Caenorhabditis elegans dhs-6 Hydroxysteroid dehydrogenase-like protein 2

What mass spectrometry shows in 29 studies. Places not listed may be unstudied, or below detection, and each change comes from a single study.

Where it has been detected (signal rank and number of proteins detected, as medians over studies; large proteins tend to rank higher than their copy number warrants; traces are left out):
whole animal	no. 550 of 4700 (4 studies, 540 to 680)
intestine	no. 410 of 2100 (1 study)
dauer larva	no. 510 of 3100 (1 study)
whole body	no. 660 of 4700 (7 studies, 220 to 840)
whole organism	no. 660 of 4100 (6 studies, 480 to 1300)
larva	no. 660 of 3300 (1 study)
young adult	no. 650 of 3000 (4 studies, 540 to 1000)
gonad	no. 690 of 2500 (1 study)
L4 larva	no. 720 of 1700 (1 study)
whole worm	no. 690 of 1400 (1 study)
embryo	no. 860 of 1900 (1 study)
adult worm	no. 930 of 2100 (1 study)

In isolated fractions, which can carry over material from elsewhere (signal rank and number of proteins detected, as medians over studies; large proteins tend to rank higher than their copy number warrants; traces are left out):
whole animal, insoluble fraction	no. 410 of 3900 (1 study)
whole-animal lysate, soluble fraction	no. 640 of 4000 (1 study)
whole-animal lysate, insoluble fraction	no. 750 of 2700 (1 study)

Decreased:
insoluble protein aggregates from Caenorhabditis elegans | day 6 vs day 0, wild type | 1.8× (n=3)

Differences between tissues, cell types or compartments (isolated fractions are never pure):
Caenorhabditis elegans | gonad vs intestine, single-worm tissue | 2.7× lower (n=6)
Caenorhabditis elegans | gonad vs intestine, tissue pooled from five worms | 2.7× lower (n=4)
Caenorhabditis elegans | gonad vs intestine | 2× lower (n=3)